Transcobalamin-2 (TCN2), Equus caballus

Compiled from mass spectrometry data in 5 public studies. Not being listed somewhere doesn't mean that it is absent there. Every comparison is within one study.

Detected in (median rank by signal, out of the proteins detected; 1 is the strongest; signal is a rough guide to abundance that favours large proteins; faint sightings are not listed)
* seminal plasma	no. 200 of 550 (1 study)
* articular cartilage	no. 670 of 3000 (1 study)
* synovial fluid	no. 460 of 670 (1 study)
* superficial digital flexor tendon	no. 1300 of 4600 (1 study)
* deep digital flexor tendon	no. 1300 of 3900 (1 study)
* common digital extensor tendon	no. 1700 of 3800 (1 study)

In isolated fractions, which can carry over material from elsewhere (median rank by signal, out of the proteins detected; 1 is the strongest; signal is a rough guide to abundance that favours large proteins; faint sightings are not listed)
* co-culture, culture medium	no. 100 of 600 (1 study)
* myofibroblasts, culture medium	no. 150 of 610 (1 study)

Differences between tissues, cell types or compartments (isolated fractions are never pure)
* deep digital flexor tendon vs common digital extensor tendon, in Equus caballus: 1.5× higher (n=19)